Glutathione peroxidase (GPX1), Macaca fascicularis

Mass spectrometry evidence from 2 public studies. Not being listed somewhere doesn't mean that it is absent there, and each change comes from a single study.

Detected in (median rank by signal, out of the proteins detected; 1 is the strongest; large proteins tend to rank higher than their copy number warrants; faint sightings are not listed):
spinal cord [no. 1300 of 5200 (1 study)]
cerebral cortex [no. 2900 of 5300 (1 study)]

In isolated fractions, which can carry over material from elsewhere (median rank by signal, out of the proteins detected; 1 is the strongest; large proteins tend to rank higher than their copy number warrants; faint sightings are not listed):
cerebral cortex, synaptosomes [no. 630 of 7900 (1 study)]